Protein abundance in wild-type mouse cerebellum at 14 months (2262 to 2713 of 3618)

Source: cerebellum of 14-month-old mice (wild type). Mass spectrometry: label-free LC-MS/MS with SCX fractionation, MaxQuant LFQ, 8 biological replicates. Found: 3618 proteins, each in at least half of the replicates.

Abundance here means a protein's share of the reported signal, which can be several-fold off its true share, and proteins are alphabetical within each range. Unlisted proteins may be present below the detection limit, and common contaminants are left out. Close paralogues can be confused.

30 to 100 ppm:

| Gene | Name |
| --- | --- |
| Abcb1a | ATP-dependent translocase ABCB1 |
| Acads | Short-chain specific acyl-CoA dehydrogenase, mitochondrial |
| Acsf3 | Malonate--CoA ligase ACSF3, mitochondrial |
| Ago2 | Protein argonaute-2 |
| Aimp1 | Aminoacyl tRNA synthase complex-interacting multifunctional protein 1 |
| Aimp2 | Aminoacyl tRNA synthase complex-interacting multifunctional protein 2 |
| Akr1e2 | 1,5-anhydro-D-fructose reductase |
| Aldh18a1 | Delta-1-pyrroline-5-carboxylate synthase |
| Arhgap35 | Rho GTPase-activating protein 35 |
| Arpin | Arpin |
| Asap2 | Arf-GAP with SH3 domain, ANK repeat and PH domain-containing protein 2 |
| Atp5if1 | ATPase inhibitor, mitochondrial |
| Atxn2 | Ataxin-2 |
| Bcar1 | Breast cancer anti-estrogen resistance protein 1 |
| Cbln1 | Cerebellin-1 |
| Cd44 | CD44 antigen |
| Cep76 | Centrosomal protein of 76 kDa |
| Cherp | Calcium homeostasis endoplasmic reticulum protein |
| Chtop | Chromatin target of PRMT1 protein |
| Cisd2 | CDGSH iron-sulfur domain-containing protein 2 |
| Coq8a | Atypical kinase COQ8A, mitochondrial |
| Creb1 | Cyclic AMP-responsive element-binding protein 1 |
| Csnk1d | Casein kinase I isoform delta |
| Dclk2 | Serine/threonine-protein kinase DCLK2 |
| Dmd | Dystrophin |
| Dmxl1 | DmX-like protein 1 |
| Dnaja3 | DnaJ homolog subfamily A member 3, mitochondrial |
| Dnaja4 | DnaJ homolog subfamily A member 4 |
| Dnajb4 | DnaJ homolog subfamily B member 4 |
| Dnajc11 | DnaJ homolog subfamily C member 11 |
| Dnajc3 | DnaJ homolog subfamily C member 3 |
| Dnajc7 | DnaJ homolog subfamily C member 7 |
| Drg1 | Developmentally-regulated GTP-binding protein 1 |
| Eif3e | Eukaryotic translation initiation factor 3 subunit E |
| Eif6 | Eukaryotic translation initiation factor 6 |
| Eipr1 | EARP and GARP complex-interacting protein 1 |
| Ergic1 | Endoplasmic reticulum-Golgi intermediate compartment protein 1 |
| Fam114a2 | Protein FAM114A2 |
| Fkbp15 | FK506-binding protein 15 |
| Flnb | Filamin-B |
| Fry | Protein furry homolog |
| Fsd1 | Fibronectin type III and SPRY domain-containing protein 1 |
| Fubp3 | Far upstream element (FUSE) binding protein 3 |
| Fyttd1 | UAP56-interacting factor |
| Gabbr1 | Gamma-aminobutyric acid type B receptor subunit 1 |
| Ganab | Neutral alpha-glucosidase AB |
| Gga1 | ADP-ribosylation factor-binding protein GGA1 |
| Gga3 | ADP-ribosylation factor-binding protein GGA3 |
| Gnl1 | Guanine nucleotide-binding protein-like 1 |
| Hectd4 | HECT domain E3 ubiquitin protein ligase 4 |
| Htatsf1 | 17S U2 SnRNP complex component HTATSF1 |
| Ifit3 | Interferon-induced protein with tetratricopeptide repeats 3 |
| Ilk | Scaffold protein ILK |
| Ipo7 | Importin-7 |
| Itih2 | Inter-alpha-trypsin inhibitor heavy chain H2 |
| Kyat1 | Kynurenine--oxoglutarate transaminase 1 |
| Lcp1 | Plastin-2 |
| M6pr | Cation-dependent mannose-6-phosphate receptor |
| Mast1 | Microtubule-associated serine/threonine-protein kinase 1 |
| Mcee | Methylmalonyl-CoA epimerase, mitochondrial |
| Mybbp1a | Myb-binding protein 1A |
| Nedd4l | E3 ubiquitin-protein ligase NEDD4-like |
| Nid2 | Nidogen-2 |
| Olfm1 | Noelin |
| Osbpl2 | Oxysterol-binding protein-related protein 2 |
| Pacsin3 | Protein kinase C and casein kinase II substrate protein 3 |
| Parp1 | Poly [ADP-ribose] polymerase 1 |
| Pck2 | Phosphoenolpyruvate carboxykinase [GTP], mitochondrial |
| Pcna | Proliferating cell nuclear antigen |
| Pdpk1 | 3-phosphoinositide-dependent protein kinase 1 |
| Pds5b | Sister chromatid cohesion protein PDS5 homolog B |
| Phf24 | PHD finger protein 24 |
| Phka1 | Phosphorylase b kinase regulatory subunit alpha, skeletal muscle isoform |
| Pip4k2c | Phosphatidylinositol 5-phosphate 4-kinase type-2 gamma |
| Pmm2 | Phosphomannomutase 2 |
| Ppp6r2 | Serine/threonine-protein phosphatase 6 regulatory subunit 2 |
| Prex1 | Phosphatidylinositol 3,4,5-trisphosphate-dependent Rac exchanger 1 protein |
| Prkg1 | cGMP-dependent protein kinase 1 |
| Prpsap1 | Phosphoribosyl pyrophosphate synthase-associated protein 1 |
| Psmd8 | 26S proteasome non-ATPase regulatory subunit 8 |
| Ptk2 | Focal adhesion kinase 1 |
| Ptpra | Receptor-type tyrosine-protein phosphatase alpha |
| Ptprd | Receptor-type tyrosine-protein phosphatase delta |
| Rab33b | Ras-related protein Rab-33B |
| Rabggta | Geranylgeranyl transferase type-2 subunit alpha |
| Ranbp2 | E3 SUMO-protein ligase RanBP2 |
| Rbfox3 | RNA binding protein fox-1 homolog 3 |
| Rbm10 | RNA-binding protein 10 |
| Rpl18a | Large ribosomal subunit protein eL20 |
| Sec23ip | SEC23-interacting protein |
| Selenoo | Protein adenylyltransferase SelO, mitochondrial |
| Sik3 | Serine/threonine-protein kinase SIK3 |
| Slc7a14 | Solute carrier family 7 member 14 |
| Slc9a1 | Sodium/hydrogen exchanger 1 |
| Slc9a3r2 | Na(+)/H(+) exchange regulatory cofactor NHE-RF |
| Smndc1 | Survival of motor neuron-related-splicing factor 30 |
| Snap29 | Synaptosomal-associated protein 29 |
| Sorl1 | Sortilin-related receptor |
| Spart | Spartin |
| Sqstm1 | Sequestosome-1 |
| Srp68 | Signal recognition particle subunit SRP68 |
| Srp72 | Signal recognition particle subunit SRP72 |
| Srsf11 | Serine and arginine-rich splicing factor 11 |
| Ssbp1 | Single-stranded DNA-binding protein, mitochondrial |
| Stat1 | Signal transducer and activator of transcription 1 |
| Supt5h | Transcription elongation factor SPT5 |
| Tapt1 | Transmembrane anterior posterior transformation protein 1 |
| Tfrc | Transferrin receptor protein 1 |
| Thumpd1 | THUMP domain-containing protein 1 |
| Thyn1 | Thymocyte nuclear protein 1 |
| Timm8b | Mitochondrial import inner membrane translocase subunit Tim8 B |
| Tm9sf4 | Transmembrane 9 superfamily member 4 |
| Tmem256 | Transmembrane protein 256 |
| Tnik | Traf2 and NCK-interacting protein kinase |
| Tomm6 | Mitochondrial import receptor subunit TOM6 homolog |
| Tpmt | Thiopurine S-methyltransferase |
| Txn2 | Thioredoxin, mitochondrial |
| Txndc12 | Thioredoxin domain-containing protein 12 |
| Ufd1 | Ubiquitin recognition factor in ER-associated degradation protein 1 |
| Vps51 | Vacuolar protein sorting-associated protein 51 homolog |
| Wdr47 | WD repeat-containing protein 47 |
| Yme1l1 | ATP-dependent zinc metalloprotease YME1L1 |
| Zc2hc1a | Zinc finger C2HC domain-containing protein 1A |

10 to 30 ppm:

| Gene | Name |
| --- | --- |
| Abcb8 | Mitochondrial potassium channel ATP-binding subunit |
| Abcf1 | ATP-binding cassette sub-family F member 1 |
| Abhd3 | Phospholipase ABHD3 |
| Abhd6 | Monoacylglycerol lipase ABHD6 |
| Abraxas2 | BRISC complex subunit Abraxas 2 |
| Acan | Aggrecan core protein |
| Acbd3 | Golgi resident protein GCP60 |
| Acbd6 | Acyl-CoA-binding domain-containing protein 6 |
| Acsl1 | Long-chain-fatty-acid--CoA ligase 1 |
| Acss1 | Acetyl-coenzyme A synthetase 2-like, mitochondrial |
| Adam10 | Disintegrin and metalloproteinase domain-containing protein 10 |
| Adarb1 | Double-stranded RNA-specific editase 1 |
| Adgrl1 | Adhesion G protein-coupled receptor L1 |
| Adi1 | Acireductone dioxygenase |
| Adissp | Adipose-secreted signaling protein |
| Ado | 2-aminoethanethiol dioxygenase |
| Agpat1 | 1-acyl-sn-glycerol-3-phosphate acyltransferase alpha |
| Aida | Axin interactor, dorsalization-associated protein |
| Akap10 | A-kinase anchor protein 10, mitochondrial |
| Ampd3 | AMP deaminase 3 |
| Ankfy1 | Rabankyrin-5 |
| Ankrd29 | Ankyrin repeat domain 29 |
| Anks1b | Ankyrin repeat and sterile alpha motif domain-containing protein 1B |
| Anxa11 | Annexin A11 |
| Anxa4 | Annexin A4 |
| Ap1g1 | AP-1 complex subunit gamma-1 |
| Apba2 | Amyloid-beta A4 precursor protein-binding family A member 2 |
| Arfgef3 | Brefeldin A-inhibited guanine nucleotide-exchange protein 3 |
| Arfip2 | Arfaptin-2 |
| Arhgap32 | Rho GTPase-activating protein 32 |
| Arhgef12 | Rho guanine nucleotide exchange factor 12 |
| Asl | Argininosuccinate lyase |
| Atp9a | Probable phospholipid-transporting ATPase IIA |
| Atrx | Transcriptional regulator ATRX |
| Bag4 | BAG family molecular chaperone regulator 4 |
| Bax | Apoptosis regulator BAX |
| Bcas3 | BCAS3 microtubule associated cell migration factor |
| Bckdha | 2-oxoisovalerate dehydrogenase subunit alpha, mitochondrial |
| Bcr | Breakpoint cluster region protein |
| Becn1 | Beclin-1 |
| Brd3 | Bromodomain-containing protein 3 |
| Brox | BRO1 domain-containing protein BROX |
| Btf3 | Transcription factor BTF3 |
| Camsap3 | Calmodulin-regulated spectrin-associated protein 3 |
| Cast | Calpastatin |
| Cbr3 | Carbonyl reductase [NADPH] 3 |
| Cbs | Cystathionine beta-synthase |
| Ccdc47 | PAT complex subunit CCDC47 |
| Ccdc88a | Girdin |
| Ccz1 | Vacuolar fusion protein CCZ1 homolog |
| Cd82 | CD82 antigen |
| Cd99l2 | CD99 antigen-like protein 2 |
| Cdc42bpb | Serine/threonine-protein kinase MRCK beta |
| Cggbp1 | CGG triplet repeat-binding protein 1 |
| Cit | Citron Rho-interacting kinase |
| Clcn2 | Chloride channel protein 2 |
| Clns1a | Methylosome subunit pICln |
| Clptm1 | Putative lipid scramblase CLPTM1 |
| Clpx | ATP-dependent clpX-like chaperone, mitochondrial |
| Clvs1 | Clavesin-1 |
| Cntfr | Ciliary neurotrophic factor receptor subunit alpha |
| Cobll1 | Cordon-bleu protein-like 1 |
| Col6a1 | Collagen alpha-1(VI) chain |
| Coq7 | NADPH-dependent 3-demethoxyubiquinone 3-hydroxylase, mitochondrial |
| Coro7 | Coronin-7 |
| Cpm | Carboxypeptidase M |
| Cpt2 | Carnitine O-palmitoyltransferase 2, mitochondrial |
| Ctnnbl1 | Beta-catenin-like protein 1 |
| Ctsz | Cathepsin Z |
| Cul1 | Cullin-1 |
| Cul2 | Cullin-2 |
| Cul4b | Cullin-4B |
| Custos | Protein CUSTOS |
| Cyp2d22 | Cytochrome P450 |
| Cyth2 | Cytohesin-2 |
| Dab2ip | Disabled homolog 2-interacting protein |
| Dbt | Lipoamide acyltransferase component of branched-chain alpha-keto acid dehydrogenase complex, mitochondrial |
| Dcaf7 | DDB1- and CUL4-associated factor 7 |
| Ddi2 | Protein DDI1 homolog 2 |
| Ddx21 | Nucleolar RNA helicase 2 |
| Dgke | Diacylglycerol kinase epsilon |
| Dgki | Diacylglycerol kinase iota |
| Dglucy | D-glutamate cyclase, mitochondrial |
| Dhrs11 | Dehydrogenase/reductase SDR family member 11 |
| Dip2c | Disco interacting protein 2 homolog C |
| Dkc1 | H/ACA ribonucleoprotein complex subunit DKC1 |
| Dpy30 | Protein dpy-30 homolog |
| Edc4 | Enhancer of mRNA-decapping protein 4 |
| Efl1 | Elongation factor-like GTPase 1 |
| Ehd4 | EH domain-containing protein 4 |
| Eif1ax/Eif1a | Eukaryotic translation initiation factor 1A, X-chromosomal |
| Eif2b5 | Translation initiation factor eIF2B subunit epsilon |
| Eif3h | Eukaryotic translation initiation factor 3 subunit H |
| Eif3l | Eukaryotic translation initiation factor 3 subunit L |
| Eif5b | Eukaryotic translation initiation factor 5B |
| Elmo2 | Engulfment and cell motility protein 2 |
| Elmod1 | ELMO domain-containing protein 1 |
| Emc1 | ER membrane protein complex subunit 1 |
| Enoph1 | Enolase-phosphatase E1 |
| Epb42 | Protein 4.2 |
| Ephb2 | Ephrin type-B receptor 2 |
| Ephx2 | Bifunctional epoxide hydrolase 2 |
| Epm2aip1 | EPM2A-interacting protein 1 |
| Etnppl | Ethanolamine-phosphate phospho-lyase |
| Evl | Ena/VASP-like protein |
| Exoc1 | Exocyst complex component 1 |
| Exoc3 | Exocyst complex component 3 |
| Exoc7 | Exocyst complex component 7 |
| Fam168a | Protein FAM168A |
| Fip1l1 | Pre-mRNA 3'-end-processing factor FIP1 |
| Fmn2 | Formin-2 |
| Fmr1 | Fragile X messenger ribonucleoprotein 1 |
| Fn3k | Fructosamine-3-kinase |
| Fto | Alpha-ketoglutarate-dependent dioxygenase FTO |
| Fxr1 | RNA-binding protein FXR1 |
| Gak | Cyclin-G-associated kinase |
| Gclm | Glutamate--cysteine ligase regulatory subunit |
| Gdap1l1 | Ganglioside-induced differentiation-associated protein 1-like 1 |
| Ggact | Gamma-glutamylaminecyclotransferase |
| Gipc1 | PDZ domain-containing protein GIPC1 |
| Gjc3 | Gap junction gamma-3 protein |
| Glg1 | Golgi apparatus protein 1 |
| Gm2a | Ganglioside GM2 activator |
| Gng7 | Guanine nucleotide-binding protein G(I)/G(S)/G(O) subunit gamma-7 |
| Gnpda1 | Glucosamine-6-phosphate deaminase 1 |
| Golga4 | Golgin subfamily A member 4 |
| Gria3 | Glutamate receptor 3 |
| Grm4 | Metabotropic glutamate receptor 4 |
| Grpel1 | GrpE protein homolog 1, mitochondrial |
| Gtpbp1 | GTP-binding protein 1 |
| Hbs1l | HBS1-like protein |
| Hccs | Holocytochrome c-type synthase |
| Hmgcs1 | Hydroxymethylglutaryl-CoA synthase, cytoplasmic |
| Hmgn2 | Non-histone chromosomal protein HMG-17 |
| Homer1 | Homer protein homolog 1 |
| Hp | Haptoglobin |
| Hscb | Iron-sulfur cluster co-chaperone protein HscB |
| Hsdl1 | Inactive hydroxysteroid dehydrogenase-like protein 1 |
| Htra2 | Serine protease HTRA2, mitochondrial |
| Htt | Huntingtin |
| Idi1 | Isopentenyl-diphosphate Delta-isomerase 1 |
| Igbp1 | Immunoglobulin-binding protein 1 |
| Ik | Protein Red |
| Irf2bpl | Probable E3 ubiquitin-protein ligase IRF2BPL |
| Irgq | Immunity-related GTPase family Q protein |
| Itgav | Integrin alpha-V |
| Itpkb | Kinase |
| Kif3a | Kinesin-like protein KIF3A |
| Kif3b | Kinesin-like protein KIF3B |
| Lama1 | Laminin subunit alpha-1 |
| Lamp2 | Lysosome-associated membrane glycoprotein 2 |
| Lars1 | Leucine--tRNA ligase, cytoplasmic |
| Lemd3 | Inner nuclear membrane protein Man1 |
| Lgi4 | Leucine-rich repeat LGI family member 4 |
| Lpp | Lipoma-preferred partner homolog |
| Lsm6 | U6 snRNA-associated Sm-like protein LSm6 |
| Lysmd2 | LysM and putative peptidoglycan-binding domain-containing protein 2 |
| Lzic | Protein LZIC |
| Madd | MAP kinase-activating death domain protein |
| Magi1 | Membrane-associated guanylate kinase, WW and PDZ domain-containing protein 1 |
| Magi2 | Membrane-associated guanylate kinase, WW and PDZ domain-containing protein 2 |
| Mark2 | Serine/threonine-protein kinase MARK2 |
| Mars1 | Methionine--tRNA ligase, cytoplasmic |
| Mat2b | Methionine adenosyltransferase 2 subunit beta |
| Maz | Myc-associated zinc finger protein |
| Mblac2 | Acyl-coenzyme A thioesterase MBLAC2 |
| Mbnl1 | Muscleblind like splicing regulator 1 |
| Mcrip1 | Mapk-regulated corepressor-interacting protein 1 |
| Mfap1b/Mfap1a | Microfibrillar-associated protein 1B |
| Mfn2 | Mitofusin-2 |
| Mia3 | Transport and Golgi organization protein 1 homolog |
| Mlc1 | Membrane protein MLC1 |
| Mlst8 | Target of rapamycin complex subunit LST8 |
| Mogs | Mannosyl-oligosaccharide glucosidase |
| Mri1 | Methylthioribose-1-phosphate isomerase |
| Mrpl1 | Large ribosomal subunit protein uL1m |
| Mta1 | Metastasis-associated protein MTA1 |
| Mtcl1 | Microtubule cross-linking factor 1 |
| Mtor | Serine/threonine-protein kinase mTOR |
| Mtus2 | Microtubule-associated tumor suppressor candidate 2 homolog |
| Mydgf | Myeloid-derived growth factor |
| Ncln | BOS complex subunit NCLN |
| Ndufaf4 | NADH dehydrogenase [ubiquinone] 1 alpha subcomplex assembly factor 4 |
| Necap2 | Adaptin ear-binding coat-associated protein 2 |
| Nenf | Neudesin |
| Nfib | Nuclear factor 1 B-type |
| Nisch | Nischarin |
| Nlgn3 | Neuroligin-3 |
| Nol3 | Nucleolar protein 3 |
| Nrbp1 | Nuclear receptor-binding protein |
| Nufip2 | FMR1-interacting protein NUFIP2 |
| Numbl | Numb-like protein |
| Nup153 | Nuclear pore complex protein Nup153 |
| Nup214 | Nuclear pore complex protein Nup214 |
| Osbpl6 | Oxysterol-binding protein-related protein 6 |
| Ostf1 | Osteoclast-stimulating factor 1 |
| P33monox | Putative monooxygenase p33MONOX |
| Paip1 | Polyadenylate-binding protein-interacting protein 1 |
| Pam16 | Mitochondrial import inner membrane translocase subunit TIM16 |
| Pcdh1 | Protocadherin 1 |
| Pcif1 | mRNA (2'-O-methyladenosine-N(6)-)-methyltransferase |
| Pcnp | PEST proteolytic signal-containing nuclear protein |
| Pex14 | Peroxisomal membrane protein PEX14 |
| Pitpnb | Phosphatidylinositol transfer protein beta isoform |
| Pla2g7 | Platelet-activating factor acetylhydrolase |
| Plcd1 | 1-phosphatidylinositol 4,5-bisphosphate phosphodiesterase delta-1 |
| Plcg1 | 1-phosphatidylinositol 4,5-bisphosphate phosphodiesterase gamma-1 |
| Plcl2 | Inactive phospholipase C-like protein 2 |
| Plekha6 | Pleckstrin homology domain-containing family A member 6 |
| Pls1 | Plastin-1 |
| Plxnb1 | Plexin-B1 |
| Pmm1 | Phosphomannomutase 1 |
| Pmpcb | Mitochondrial-processing peptidase subunit beta |
| Pnpt1 | Polyribonucleotide nucleotidyltransferase 1, mitochondrial |
| Ppfia2 | Liprin-alpha-2 |
| Ppp1r21 | Protein phosphatase 1 regulatory subunit 21 |
| Ppp1r9a | Neurabin-1 |
| Prkaa1 | 5'-AMP-activated protein kinase catalytic subunit alpha-1 |
| Prkag1 | 5'-AMP-activated protein kinase subunit gamma-1 |
| Prpf3 | U4/U6 small nuclear ribonucleoprotein Prp3 |
| Prpf4 | U4/U6 small nuclear ribonucleoprotein Prp4 |
| Prpf6 | Pre-mRNA-processing factor 6 |
| Ptp4a2 | Protein tyrosine phosphatase type IVA 2 |
| Ptpn23 | Tyrosine-protein phosphatase non-receptor type 23 |
| Pycr2 | Pyrroline-5-carboxylate reductase 2 |
| Qars1 | Glutamine--tRNA ligase |
| Rab11fip2 | Rab11 family-interacting protein 2 |
| Rab23 | Ras-related protein Rab-23 |
| Rab31 | Ras-related protein Rab-31 |
| Rab8b | Ras-related protein Rab-8B |
| Rabgap1 | Rab GTPase-activating protein 1 |
| Rad21 | Double-strand-break repair protein rad21 homolog |
| Rap2b | Ras-related protein Rap-2b |
| Rbfox1 | RNA binding protein fox-1 homolog 1 |
| Rdh11 | Retinol dehydrogenase 11 |
| Rftn2 | Raftlin-2 |
| Rpl34 | Large ribosomal subunit protein eL34 |
| Rpl35 | Large ribosomal subunit protein uL29 |
| Rras2 | Ras-related protein R-Ras2 |
| Rtn4ip1 | NAD(P)H oxidoreductase RTN4IP1, mitochondrial |
| S100a16 | Protein S100-A16 |
| S1pr1 | Sphingosine 1-phosphate receptor 1 |
| Samhd1 | Deoxynucleoside triphosphate triphosphohydrolase SAMHD1 |
| Sar1a | Small COPII coat GTPase SAR1A |
| Sart1 | U4/U6.U5 tri-snRNP-associated protein 1 |
| Scfd1 | Sec1 family domain-containing protein 1 |
| Scly | Selenocysteine lyase |
| Scn1a | Sodium channel protein type 1 subunit alpha |
| Sco1 | Protein SCO1 homolog, mitochondrial |
| Scyl2 | SCY1-like protein 2 |
| Serpinb1b | Leukocyte elastase inhibitor B |
| Serpinf2 | Alpha-2-antiplasmin |
| Serpinh1 | Serpin H1 |
| Setd3 | Actin-histidine N-methyltransferase |
| Sf3a2 | Splicing factor 3A subunit 2 |
| Sfr1 | Swi5-dependent recombination DNA repair protein 1 homolog |
| Sh3bgrl3 | SH3 domain-binding glutamic acid-rich-like protein 3 |
| Shank3 | SH3 and multiple ankyrin repeat domains protein 3 |
| Sirt5 | NAD-dependent protein deacylase sirtuin-5, mitochondrial |
| Slc23a2 | Solute carrier family 23 member 2 |
| Slc25a27 | Mitochondrial uncoupling protein 4 |
| Slc39a10 | Zinc transporter ZIP10 |
| Smap2 | Stromal membrane-associated protein 2 |
| Snapin | SNARE-associated protein Snapin |
| Snrpb2 | U2 small nuclear ribonucleoprotein B'' |
| Spock2 | Testican-2 |
| Src | Proto-oncogene tyrosine-protein kinase Src |
| Srp54 | Signal recognition particle subunit SRP54 |
| Srsf10 | Serine/arginine-rich splicing factor 10 |
| Ssrp1 | FACT complex subunit SSRP1 |
| Stk39 | STE20/SPS1-related proline-alanine-rich protein kinase |
| Stom | Stomatin |
| Strbp | Spermatid perinuclear RNA-binding protein |
| Strn4 | Striatin-4 |
| Stx4 | Syntaxin-4 |
| Stx6 | Syntaxin-6 |
| Sult4a1 | Sulfotransferase 4A1 |
| Sumo1 | Small ubiquitin-related modifier 1 |
| Supt16h | FACT complex subunit SPT16 |
| Syngap1 | Ras/Rap GTPase-activating protein SynGAP |
| Tacc1 | Transforming acidic coiled-coil-containing protein 1 |
| Tamm41 | Phosphatidate cytidylyltransferase, mitochondrial |
| Tcof1 | Treacle protein |
| Tcp11l1 | T-complex protein 11-like protein 1 |
| Tecpr1 | Tectonin beta-propeller repeat-containing protein 1 |
| Tmed7 | Transmembrane emp24 domain-containing protein 7 |
| Tmx1 | Thioredoxin-related transmembrane protein 1 |
| Tnks1bp1 | 182 kDa tankyrase-1-binding protein |
| Tns1 | Tensin-1 |
| Top2b | DNA topoisomerase 2-beta |
| Tpm2 | Tropomyosin 2, beta |
| Traf3 | TNF receptor-associated factor 3 |
| Trim9 | E3 ubiquitin-protein ligase TRIM9 |
| Trmt112 | Multifunctional methyltransferase subunit TRM112-like protein |
| Trp53rka | non-specific serine/threonine protein kinase |
| Tsc2 | Tuberin |
| Tspan2 | Tetraspanin-2 |
| Tsr2 | Pre-rRNA-processing protein TSR2 homolog |
| Ttll12 | Tubulin--tyrosine ligase-like protein 12 |
| Uba6 | Ubiquitin-like modifier-activating enzyme 6 |
| Ube2h | Ubiquitin-conjugating enzyme E2 H |
| Ube3a | Ubiquitin-protein ligase E3A |
| Ubqln4 | Ubiquilin-4 |
| Uchl5 | Ubiquitin carboxyl-terminal hydrolase isozyme L5 |
| Ufc1 | Ubiquitin-fold modifier-conjugating enzyme 1 |
| Uros | Uroporphyrinogen-III synthase |
| Usp8 | Ubiquitin carboxyl-terminal hydrolase 8 |
| Vamp3 | Vesicle-associated membrane protein 3 |
| Vcpip1 | Deubiquitinating protein VCPIP1 |
| Vma22 | Vacuolar ATPase assembly protein VMA22 |
| Vps11 | Vacuolar protein sorting-associated protein 11 homolog |
| Vps13a | Intermembrane lipid transfer protein VPS13A |
| Vps13c | Intermembrane lipid transfer protein VPS13C |
| Vps26a | Vacuolar protein sorting-associated protein 26A |
| Vps26b | Vacuolar protein sorting-associated protein 26B |
| Vps52 | Vacuolar protein sorting-associated protein 52 homolog |
| Vtn | Vitronectin |
| Wasf1 | Actin-binding protein WASF1 |
| Washc1 | WASH complex subunit 1 |
| Wipf2 | WAS/WASL-interacting protein family member 2 |
| Wipi2 | WD repeat domain phosphoinositide-interacting protein 2 |
| Wnk1 | Serine/threonine-protein kinase WNK1 |
| Wwox | WW domain-containing oxidoreductase |
| Ylpm1 | YLP motif-containing protein 1 |
| Ythdf1 | YTH domain-containing family protein 1 |
| Zbtb18 | Zinc finger and BTB domain-containing protein 18 |
| Zfyve1 | Zinc finger FYVE domain-containing protein 1 |
| Znf207 | BUB3-interacting and GLEBS motif-containing protein ZNF207 |
| Znf326 | DBIRD complex subunit ZNF326 |